# Macaca fascicularis ARMC10 (Armadillo repeat containing 10) [A0A2K5V8K5]

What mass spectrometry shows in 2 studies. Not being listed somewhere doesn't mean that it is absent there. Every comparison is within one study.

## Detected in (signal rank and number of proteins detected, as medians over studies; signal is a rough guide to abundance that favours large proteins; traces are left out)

* cerebral cortex; no. 1900 of 5300 (1 study)
* spinal cord; no. 2100 of 5200 (1 study)

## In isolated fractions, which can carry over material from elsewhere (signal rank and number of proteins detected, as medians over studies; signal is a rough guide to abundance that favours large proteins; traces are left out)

* cerebral cortex, synaptosomes; no. 2200 of 7900 (1 study)